Title: Saccharomyces cerevisiae URA1 – Dihydroorotate dehydrogenase (fumarate)

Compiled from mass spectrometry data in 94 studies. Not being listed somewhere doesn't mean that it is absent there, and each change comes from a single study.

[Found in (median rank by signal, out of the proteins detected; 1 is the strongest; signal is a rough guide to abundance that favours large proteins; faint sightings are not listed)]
cultured cells	no. 310 of 2900 (89 studies, middle half 180 to 570)
colonies	no. 440 of 2500 (1 study)

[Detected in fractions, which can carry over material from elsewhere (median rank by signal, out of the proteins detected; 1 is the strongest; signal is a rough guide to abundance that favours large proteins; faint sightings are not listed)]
cultured cells, cytosol	no. 260 of 2600 (1 study)
cultured cells, soluble fraction	no. 270 of 2700 (2 studies, 85 to 460)
cultured cells, polysome fraction F2 (disomes)	no. 230 of 920 (1 study)
cultured cells, monosome fraction F1	no. 240 of 1000 (1 study)
cultured cells, polysome fraction F3	no. 250 of 840 (1 study)
cultured cells, nucleus	no. 510 of 3300 (1 study)
cultured cells, vacuoles	no. 480 of 2000 (1 study)
cultured cells, 12,000 g pellet	no. 760 of 3600 (1 study)
cultured cells, 24,000 g pellet	no. 780 of 3400 (1 study)
cultured cells, 6,000 g pellet	no. 890 of 4000 (1 study)
cultured cells, 1,000 g pellet	no. 900 of 3900 (1 study)
cultured cells, 3,000 g pellet	no. 900 of 3900 (1 study)

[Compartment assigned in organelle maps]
cytosol	yeast cells

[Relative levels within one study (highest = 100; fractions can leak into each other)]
fractions of cultured cells: whole 100, crude membranes 11, carbonate-washed membranes 3, ER membranes, Rtn1 immunoisolation 3
fractions of cultured cells: 50 kDa filter retentate 100, 100 kDa filter retentate 47, 30 kDa filter retentate 23
fractions of cultured cells: cytosol 100, 3,000 g pellet 27, 1,000 g pellet 24, 6,000 g pellet 24, down to 78,000 g pellet 4

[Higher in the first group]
chromatin fraction of alpha-factor G1-arrested Saccharomyces cerevisiae cells; Zeocin vs untreated, in wild-type cells: 1.4× (n=3)
Saccharomyces cerevisiae cells; 2 h recovery vs YPE growth, wild type: 1.9× (n=3)
Saccharomyces cerevisiae cells; UPF3 deletion vs wild type: 1.8× (n=4)
clarified lysate of Saccharomyces cerevisiae BY4742 cells from log-phase culture; desiccated and rehydrated soluble fraction vs total lysate: 2.2× (n=3)

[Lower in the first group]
wild-type Saccharomyces cerevisiae cells grown in SCD medium; tunicamycin (4 h) vs untreated: 2.2× (n=4)
soluble fraction of Saccharomyces cerevisiae cultures; 37 °C for 30 min then recovery at 25 °C vs 25 °C: 1.5× (n=3)
soluble fraction of Saccharomyces cerevisiae cultures; 42 °C for 30 min then recovery at 25 °C vs 25 °C: 1.7× (n=3)
BY4741 yeast cells; NatA catalytic subunit (naa10) knockout vs wild type, both in synthetic complete medium at 30 °C: 4.9× (n=4)
BY4741 yeast cells; NatB catalytic subunit (naa20) knockout vs wild type, both in synthetic complete medium at 30 °C: 5.9× (n=4)
Saccharomyces cerevisiae cells grown in synthetic complete glucose medium; ups1Δ vs wild type: 1.5× (n=4)
Saccharomyces cerevisiae cells; 37 °C for 60 min vs 25 °C, wild type: 2.5× (n=3)
exponentially growing Saccharomyces cerevisiae W303 cells in YEPD medium at 25 °C; ubc4 deletion vs wild type: 1.5× (n=3)
Saccharomyces cerevisiae cells; ethanol vs glucose as carbon source, wild type: 3.7× (n=4)
whole-cell lysates of W303 yeast expressing V5-Pdr3; Su9 presequence-Mge1 vs native Mge1, both under PSD1 overexpression stress: 4.7× (n=3)
Saccharomyces cerevisiae cells; strain YSy764 vs wild-type BY4741, both in SCG medium: 1.6× (n=3)

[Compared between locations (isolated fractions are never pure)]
Saccharomyces cerevisiae cells expressing Elo3 bait grown in SCD complete medium; Elo3-isolated ER membranes vs whole cell lysate: 3.6× lower (n=3)
Saccharomyces cerevisiae cells expressing Rtn1 bait grown in SCD complete medium; Rtn1-isolated ER membranes vs whole cell lysate: 3.5× lower (n=3)